== PLEOSDRAFT_1045423 – Plant-expansin-like protein, Pleurotus ostreatus ==

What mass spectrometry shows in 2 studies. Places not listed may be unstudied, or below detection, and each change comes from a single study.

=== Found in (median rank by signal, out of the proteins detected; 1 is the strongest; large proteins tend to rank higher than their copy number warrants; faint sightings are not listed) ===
cultured cells	#620 of 3500 (2 studies, 390 to 840)

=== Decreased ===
Pleurotus ostreatus mycelium grown in submerged culture; xylose only vs glucose only as carbon source: 6.3× (n=2)
Pleurotus ostreatus mycelium grown in submerged culture; 30% glucose/70% xylose vs glucose only as carbon source: 1.8× (n=2)